# Effect of harringtonine ribosome runoff on the monosome-fraction proteome of rat cortical neurons

Mature cultured rat cortical neurons received harringtonine for 10 minutes, blocking new translation initiation while elongating ribosomes finish and release their mRNAs, and then cycloheximide. The pelleted 80S monosome fraction was compared with the same fraction from neurons given cycloheximide alone. Released ribosomes are expected to gather as single 80S particles. Protein names are those of the human counterparts used for identification.

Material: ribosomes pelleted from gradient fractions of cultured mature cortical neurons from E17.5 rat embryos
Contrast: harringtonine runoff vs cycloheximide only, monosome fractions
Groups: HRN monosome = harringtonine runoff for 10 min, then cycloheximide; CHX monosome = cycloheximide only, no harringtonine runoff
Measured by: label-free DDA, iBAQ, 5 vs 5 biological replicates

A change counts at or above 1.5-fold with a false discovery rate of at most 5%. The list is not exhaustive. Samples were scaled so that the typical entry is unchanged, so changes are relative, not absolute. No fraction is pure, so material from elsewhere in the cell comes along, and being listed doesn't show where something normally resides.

Of 1135 proteins compared, 104 were higher and 8 lower in “HRN monosome” than in “CHX monosome”.

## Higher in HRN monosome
gene	factor	replicates_agreeing
UFM1	12x	5/5
SERBP1	10x	5/5
BTF3	8.7x	5/5
RPS15	7.6x	5/5
EIF5A/EIF5AL1/EIF5A2	6.8x	5/5
RPS29	6.8x	5/5
EEF2	6.6x	5/5
RPS9	6.6x	5/5
RPS26/RPS26P11	6.5x	5/5
RPS6	6.5x	5/5
RPL24	6.1x	5/5
RPL28	6.1x	5/5
RPS16	6x	5/5
RPL36A/RPL36AL	5.9x	5/5
UPF1	5.8x	5/5
RPL13A	5.8x	5/5
RPL35	5.7x	5/5
RPL5	5.5x	5/5
STAU1	5.5x	4/4
RPS27	5.4x	5/5
RPS5	5.3x	5/5
RPS8	5.3x	5/5
RPL17	5.3x	5/5
RPL23	5.2x	5/5
RPL10	5.2x	5/5
RPL8	5.1x	5/5
RPS3A	5.1x	5/5
RPL22L1	5.1x	5/5
RPS20	5x	5/5
RPS19	5x	5/5
RPS13	4.9x	5/5
RPS21	4.9x	5/5
RPS25	4.9x	5/5
RPS23	4.9x	5/5
RPS11	4.9x	5/5
RPS28	4.9x	5/5
RPL7	4.8x	5/5
RPL30	4.8x	5/5
RPS4X	4.8x	5/5
RPS10/RPS10P5	4.8x	5/5
RPS3	4.7x	5/5
RPL18A	4.7x	5/5
RPS18	4.6x	5/5
RPS12	4.6x	5/5
RPL21	4.6x	5/5
RPL18	4.6x	5/5
RPL36	4.6x	5/5
TLN2	4.6x	4/4
RPS14	4.6x	5/5
RPSA	4.5x	5/5
RPS24	4.5x	5/5
BTF3L4	4.5x	5/5
RPL34	4.5x	5/5
RPL3	4.4x	5/5
RPS2	4.4x	5/5
RPL13	4.4x	5/5
PDCD4	4.4x	4/5
RPL10A	4.4x	5/5
FAU	4.4x	5/5
RPLP0/RPLP0P6	4.4x	5/5
RPL27A	4.3x	5/5
RPS7	4.2x	5/5
RPL19	4.2x	5/5
RPL7A	4.2x	5/5
PA2G4	4.2x	5/5
CDK5RAP3	4.2x	3/3
RPS15A	4.1x	5/5
RPL37A	4.1x	4/5
RPL26/RPL26L1	4.1x	5/5
RPL12	4.1x	5/5
RPL4	4.1x	5/5
RPL11	4x	5/5
RPS17	3.9x	5/5
RPL22	3.9x	5/5
RPL23A	3.8x	5/5
ATP6AP1	3.8x	5/5
RPL38	3.7x	5/5
RPL15	3.7x	5/5
RPL27	3.6x	5/5
RPL14	3.6x	5/5
RPL6	3.6x	5/5
RPL35A	3.6x	5/5
RPL32	3.5x	5/5
RPL9	3.5x	5/5
NACA	3.4x	5/5
RPL31	3.4x	5/5
RACK1	3.4x	5/5
FRY	3.4x	5/5
NPM1	3.4x	5/5
PABPC4	3.3x	5/5
EIF6	3.1x	5/5
PABPC1	3x	5/5
PURA	3x	4/5
NCL	2.9x	5/5
RPLP1	2.8x	5/5
HDLBP	2.7x	5/5
PRKRA	2.7x	5/5
SND1	2.7x	5/5
WDR91	2.5x	4/4
LARP1	2.5x	5/5
H1-2	2.2x	5/5
RPLP2	2.2x	4/5
H1-5	1.9x	5/5
ILF3	1.8x	5/5

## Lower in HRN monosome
gene_name	factor	replicates_agreeing
ACACA	2.8x	5/5
POR	2.6x	4/4
SCAMP1	2.3x	5/5
ATL1	2x	5/5
EIF3E	1.9x	5/5
RTN1	1.8x	5/5
MRPL41	1.7x	5/5

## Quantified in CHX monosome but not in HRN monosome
gene	replicates_detected
RRAS2/RRAS	4/5

Ribosomal proteins of both subunits rise several-fold, as ribosomes released by runoff accumulate in the monosome region. Elongation factor 2 and SERBP1 rise with them; both are known to bind and stabilise idle 80S ribosomes. Because the fraction is compared by composition, the modest decreases in ER and membrane proteins partly reflect dilution by the incoming ribosomes.